Title: Brain amino acids in 1-day-old versus newly emerged honeybee workers (Apis mellifera)

Brains of worker honeybees collected one day after adult emergence were compared with those of bees collected on the day of emergence, from the same hives. The first days of adult life coincide with colonization of the gut by bacteria. Free amino acids were measured by targeted LC-MS/MS.

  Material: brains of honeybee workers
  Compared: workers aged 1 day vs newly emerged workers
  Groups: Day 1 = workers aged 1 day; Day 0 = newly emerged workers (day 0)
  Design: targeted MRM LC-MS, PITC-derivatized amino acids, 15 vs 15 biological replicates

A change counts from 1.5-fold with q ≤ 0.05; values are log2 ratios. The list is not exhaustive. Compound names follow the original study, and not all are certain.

Of 21 compounds compared, 2 were higher and 3 lower in “Day 1” than in “Day 0”.

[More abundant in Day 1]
  Serine: +0.7
  Histidine: +0.6

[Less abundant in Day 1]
  Tryptophan: -0.9
  Tyrosine: -0.9
  Phenylalanine: -0.9

Within a single day the three aromatic amino acids, tryptophan, tyrosine and phenylalanine, already drop by close to twofold. Serine and histidine rise.